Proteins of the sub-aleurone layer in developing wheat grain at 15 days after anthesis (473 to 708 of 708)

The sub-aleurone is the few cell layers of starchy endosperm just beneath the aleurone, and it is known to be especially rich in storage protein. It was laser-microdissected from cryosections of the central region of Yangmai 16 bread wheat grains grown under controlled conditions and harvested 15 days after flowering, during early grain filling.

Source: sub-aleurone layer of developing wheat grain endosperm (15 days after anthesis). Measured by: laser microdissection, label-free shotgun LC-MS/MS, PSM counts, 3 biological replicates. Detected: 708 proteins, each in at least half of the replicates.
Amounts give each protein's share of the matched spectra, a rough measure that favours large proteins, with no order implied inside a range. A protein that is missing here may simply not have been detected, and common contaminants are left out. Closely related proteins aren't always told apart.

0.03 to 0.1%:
* Sucrose:fructan 6-fructosyltransferase (6-SFT)
* Uncharacterized protein (A0A096UK78)
* Uncharacterized protein (A0A096ULK8)
* Uncharacterized protein (A0A096UR28)
* Uncharacterized protein (A0A0C4B6Q8)
* Uncharacterized protein (A0A1D5RT17)
* Uncharacterized protein (A0A1D5RTA6)
* Uncharacterized protein (A0A1D5RTW5)
* Uncharacterized protein (A0A1D5RUI1)
* Uncharacterized protein (A0A1D5RXT4)
* Malate dehydrogenase (A0A1D5RY73)
* Uncharacterized protein (A0A1D5RY97)
* ATP synthase subunit gamma (A0A1D5RZX1)
* Uncharacterized protein (A0A1D5S133)
* Uncharacterized protein (A0A1D5SEZ4)
* Phospholipase D (A0A1D5SFG8)
* Uncharacterized protein (A0A1D5SJZ4)
* Uncharacterized protein (A0A1D5SNJ5)
* Phosphotransferase (A0A1D5SR31)
* Uncharacterized protein (A0A1D5SR78)
* Uncharacterized protein (A0A1D5SU27)
* Uncharacterized protein (A0A1D5SX97)
* Uncharacterized protein (A0A1D5SY09)
* Uncharacterized protein (A0A1D5SY62)
* Uncharacterized protein (A0A1D5SY63)
* Uncharacterized protein (A0A1D5SYE1)
* Uncharacterized protein (A0A1D5SZ58)
* Uncharacterized protein (A0A1D5T0L5)
* DNA ligase (A0A1D5T0U5)
* Uncharacterized protein (A0A1D5T409)
* Uncharacterized protein (A0A1D5T9N4)
* Uncharacterized protein (A0A1D5TAC3)
* Uncharacterized protein (A0A1D5TD62)
* Uncharacterized protein (A0A1D5TDT0)
* Uncharacterized protein (A0A1D5TLD8)
* Uncharacterized protein (A0A1D5TLL4)
* Uncharacterized protein (A0A1D5TPL5)
* Uncharacterized protein (A0A1D5TSK2)
* Uncharacterized protein (A0A1D5TVP4)
* Uncharacterized protein (A0A1D5TZ17)
* Uncharacterized protein (A0A1D5U0J8)
* Uncharacterized protein (A0A1D5U0Q2)
* 5-formyltetrahydrofolate cyclo-ligase (A0A1D5UA15)
* UMP-CMP kinase (A0A1D5UBN5)
* Uncharacterized protein (A0A1D5UDE7)
* Uncharacterized protein (A0A1D5UHB4)
* Uncharacterized protein (A0A1D5UMA9)
* Zeta-carotene desaturase (A0A1D5UW17)
* Uncharacterized protein (A0A1D5UYD0)
* Uncharacterized protein (A0A1D5UZ81)
* Uncharacterized protein (A0A1D5V0B6)
* Uncharacterized protein (A0A1D5V0V2)
* Uncharacterized protein (A0A1D5V5G2)
* Uncharacterized protein (A0A1D5V5W5)
* Uncharacterized protein (A0A1D5V885)
* Uncharacterized protein (A0A1D5V9I0)
* Pectinesterase (A0A1D5VF15)
* Uncharacterized protein (A0A1D5VGX8)
* Uncharacterized protein (A0A1D5VIQ7)
* Uncharacterized protein (A0A1D5VIU6)
* Uncharacterized protein (A0A1D5VM29)
* Uncharacterized protein (A0A1D5VSD0)
* Uncharacterized protein (A0A1D5VZJ0)
* Uncharacterized protein (A0A1D5W0W7)
* Beta-adaptin-like protein (A0A1D5W130)
* Malate dehydrogenase (A0A1D5W3N0)
* Uncharacterized protein (A0A1D5W5J6)
* Uncharacterized protein (A0A1D5W5M2)
* Uncharacterized protein (A0A1D5W5S9)
* Uncharacterized protein (A0A1D5WCD2)
* Uncharacterized protein (A0A1D5WD42)
* Uncharacterized protein (A0A1D5WE86)
* Uncharacterized protein (A0A1D5WJP9)
* Uncharacterized protein (A0A1D5WKN0)
* Uncharacterized protein (A0A1D5WLE7)
* Fructose-bisphosphate aldolase (A0A1D5WNG5)
* Ubiquitinyl hydrolase 1 (A0A1D5WSE2)
* Uncharacterized protein (A0A1D5WTN1)
* Uncharacterized protein (A0A1D5WTW7)
* Uncharacterized protein (A0A1D5X7Z8)
* Uncharacterized protein (A0A1D5X9J5)
* Uncharacterized protein (A0A1D5XC60)
* Uncharacterized protein (A0A1D5XCS5)
* Uncharacterized protein (A0A1D5XDT1)
* Phosphoserine aminotransferase (A0A1D5XE21)
* Uncharacterized protein (A0A1D5XF07)
* Catalase (A0A1D5XGM1)
* Uncharacterized protein (A0A1D5XHB3)
* Uncharacterized protein (A0A1D5XHD5)
* Uncharacterized protein (A0A1D5XKL4)
* Uncharacterized protein (A0A1D5XL00)
* Coatomer subunit alpha (A0A1D5XPR5)
* Uncharacterized protein (A0A1D5XPX3)
* Uncharacterized protein (A0A1D5XS10)
* Uncharacterized protein (A0A1D5XSM5)
* Uncharacterized protein (A0A1D5XT66)
* 40S ribosomal protein S21 (A0A1D5XUJ1)
* Uncharacterized protein (A0A1D5XX02)
* 1,2-dihydroxy-3-keto-5-methylthiopentene dioxygenase (A0A1D5XYK5)
* Uncharacterized protein (A0A1D5Y017)
* Uncharacterized protein (A0A1D5Y386)
* Uncharacterized protein (A0A1D5Y5R2)
* Uncharacterized protein (A0A1D5Y6E9)
* Uncharacterized protein (A0A1D5YDL9)
* Uncharacterized protein (A0A1D5YGF5)
* Uncharacterized protein (A0A1D5YIV6)
* Uncharacterized protein (A0A1D5YL81)
* Histone H2A (A0A1D5YLH5)
* Purple acid phosphatase (A0A1D5YM25)
* Signal recognition particle subunit SRP68 (A0A1D5YNH1)
* Uncharacterized protein (A0A1D5YPD0)
* Citrate synthase (A0A1D5YRP7)
* Sulfurtransferase (A0A1D5YV20)
* Glutathione synthetase (A0A1D5YVL0)
* Succinate dehydrogenase [ubiquinone] flavoprotein subunit, mitochondrial (A0A1D5YWR2)
* Uncharacterized protein (A0A1D5YX75)
* Uncharacterized protein (A0A1D5YXH6)
* Uncharacterized protein (A0A1D5YXJ5)
* Citrate synthase (A0A1D5YZH3)
* Uncharacterized protein (A0A1D5ZC02)
* Uncharacterized protein (A0A1D5ZC98)
* Uncharacterized protein (A0A1D5ZG58)
* Uncharacterized protein (A0A1D5ZHZ2)
* Uncharacterized protein (A0A1D5ZKG3)
* Citrate synthase (A0A1D5ZQF2)
* Uncharacterized protein (A0A1D6A1B6)
* Uncharacterized protein (A0A1D6AA13)
* Uncharacterized protein (A0A1D6ABG5)
* Uncharacterized protein (A0A1D6AG49)
* Uncharacterized protein (A0A1D6AK13)
* Uncharacterized protein (A0A1D6AKY6)
* Uncharacterized protein (A0A1D6ANP9)
* Uncharacterized protein (A0A1D6AU31)
* Uncharacterized protein (A0A1D6AWA4)
* Uncharacterized protein (A0A1D6B0P6)
* Uncharacterized protein (A0A1D6B4Y9)
* Uncharacterized protein (A0A1D6B7D9)
* Uncharacterized protein (A0A1D6B9X5)
* Coatomer subunit beta' (A0A1D6BC44)
* Transmembrane 9 superfamily member (A0A1D6BHG3)
* Uncharacterized protein (A0A1D6BJN4)
* Uncharacterized protein (A0A1D6BJZ1)
* Uncharacterized protein (A0A1D6BMK2)
* Uncharacterized protein (A0A1D6BMW2)
* Uncharacterized protein (A0A1D6BNA7)
* Nicalin (A0A1D6BPM3)
* Uncharacterized protein (A0A1D6BS59)
* Uncharacterized protein (A0A1D6BST6)
* Uncharacterized protein (A0A1D6BTB4)
* Uncharacterized protein (A0A1D6BV92)
* Uncharacterized protein (A0A1D6BVA5)
* Uncharacterized protein (A0A1D6BVN0)
* Uncharacterized protein (A0A1D6C4L4)
* Uncharacterized protein (A0A1D6CDG7)
* Uncharacterized protein (A0A1D6CEN8)
* 3-oxoacyl-[acyl-carrier-protein] synthase (A0A1D6CIZ7)
* Nicalin (A0A1D6CQP0)
* Uncharacterized protein (A0A1D6CRL9)
* Uncharacterized protein (A0A1D6CT74)
* Uncharacterized protein (A0A1D6CUM8)
* Uncharacterized protein (A0A1D6CVX8)
* Uncharacterized protein (A0A1D6D2N0)
* Uncharacterized protein (A0A1D6D332)
* Uncharacterized protein (A0A1D6D384)
* Uncharacterized protein (A0A1D6D3S8)
* Uncharacterized protein (A0A1D6D3Z1)
* Uncharacterized protein (A0A1D6D724)
* Uncharacterized protein (A0A1D6DCB4)
* Beta-galactosidase (A0A1D6DDV5)
* Uncharacterized protein (A0A1D6DGU9)
* Uncharacterized protein (A0A1D6DJJ4)
* Uncharacterized protein (A0A1D6DKE2)
* Uncharacterized protein (A0A1D6DKE3)
* Uncharacterized protein (A0A1D6DL02)
* Uncharacterized protein (A0A1D6DLP5)
* Uncharacterized protein (A0A1D6DLV4)
* Uncharacterized protein (A0A1D6RD30)
* Uncharacterized protein (A0A1D6RGH5)
* Uncharacterized protein (A0A1D6RJV6)
* Uncharacterized protein (A0A1D6RTP1)
* Nuclear pore protein (A0A1D6RW57)
* Uncharacterized protein (A0A1D6RXI3)
* Uncharacterized protein (A0A1D6RXK4)
* Uncharacterized protein (A0A1D6RZZ1)
* Uncharacterized protein (A0A1D6S123)
* Uncharacterized protein (A0A1D6S124)
* Uncharacterized protein (A0A1D6S129)
* Uncharacterized protein (A0A1D6S6G4)
* Annexin (A0A1D6S9P2)
* Uncharacterized protein (A0A1D6SAS4)
* Uncharacterized protein (A0A1D6SBS1)
* Uncharacterized protein (A0A1D6SE58)
* Serine carboxypeptidase 2 (CBP2)
* Globulin-3A (Glo-3A)
* Low molecular weight glutenin subunit (GluB3-1)
* Large ribosomal subunit protein uL18 C-terminal eukaryotes domain-containing protein (LOC100873128)
* Uncharacterized protein (LOC123039953)
* Putative SNAP receptor protein (LOC123044945)
* Uncharacterized protein (LOC123050978)
* Uncharacterized protein (LOC123051581)
* Cysteine proteinase inhibitor (LOC123051706)
* Pyrroline-5-carboxylate reductase (LOC123080685)
* UTP--glucose-1-phosphate uridylyltransferase (LOC123113033)
* 40S ribosomal protein S4 (LOC123180528)
* Nicotianamine synthase (NAS9-A)
* Avenin-like b2 (P0CZ05)
* Alpha-amylase/trypsin inhibitor CM16 (P16159)
* GB1/RHD3-type G domain-containing protein (TRAES_3BF047700020CFD_c1)
* Uncharacterized protein (TRAES_3BF092100120CFD_c1)
* Uncharacterized protein (W4ZNK5)
* Uncharacterized protein (W4ZRZ2)
* Uncharacterized protein (W4ZZE8)
* Uncharacterized protein (W5A959)
* Aldose 1-epimerase (W5ATC6)
* Uncharacterized protein (W5BBN2)
* Uncharacterized protein (W5BNP0)
* Uncharacterized protein (W5DIU6)
* Uncharacterized protein (W5DU51)
* Uncharacterized protein (W5DWT9)
* Uncharacterized protein (W5DWX4)
* Uncharacterized protein (W5E6K6)
* Uncharacterized protein (W5E789)
* Uncharacterized protein (W5ECA4)
* Uncharacterized protein (W5EDW1)
* Uncharacterized protein (W5ELV8)
* Uncharacterized protein (W5EPT4)
* Uncharacterized protein (W5FGC3)
* Homoserine dehydrogenase (W5FSY8)
* Uncharacterized protein (W5FU06)
* Uncharacterized protein (W5GC44)
* 4-hydroxyphenylpyruvate dioxygenase (W5GDZ8)
* Uncharacterized protein (W5H0U1)
* Uncharacterized protein (W5H7C3)
* Uncharacterized protein (W5H7N5)
* Uncharacterized protein (W5HLQ5)
* Uncharacterized protein (W5I3J3)